NRCAM (Isoform of A0A5K1UC17, Neuronal cell adhesion molecule), Equus caballus

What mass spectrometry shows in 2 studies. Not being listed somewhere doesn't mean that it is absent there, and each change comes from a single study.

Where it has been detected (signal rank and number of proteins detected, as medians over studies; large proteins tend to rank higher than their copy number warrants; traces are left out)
left atrium; #320 of 3100 (1 study)
right atrium; #640 of 3000 (1 study)

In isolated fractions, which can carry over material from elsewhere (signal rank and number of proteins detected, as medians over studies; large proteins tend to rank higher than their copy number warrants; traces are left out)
blood plasma, depleted of abundant proteins; #280 of 930 (1 study)